Oryza sativa Os04g0390000 2-oxoglutarate dehydrogenase, mitochondrial [A0A0P0W9W2]

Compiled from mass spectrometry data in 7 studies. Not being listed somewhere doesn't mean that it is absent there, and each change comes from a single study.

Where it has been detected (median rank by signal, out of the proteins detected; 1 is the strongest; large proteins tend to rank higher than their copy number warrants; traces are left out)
- shoot | rank 250 of 4300 (1 study)
- shoot (Oryza sativa with Rhizoctonia solani) | rank 260 of 4300 (1 study)
- seed | rank 460 of 6000 (1 study)
- seedling | rank 380 of 4200 (1 study)
- leaf | rank 730 of 7700 (4 studies, 150 to 1500)
- cultured cells | rank 1100 of 1900 (1 study)

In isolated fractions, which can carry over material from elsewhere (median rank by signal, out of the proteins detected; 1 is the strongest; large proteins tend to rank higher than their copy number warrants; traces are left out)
- shoot, extracellular vesicles | rank 860 of 3900 (1 study)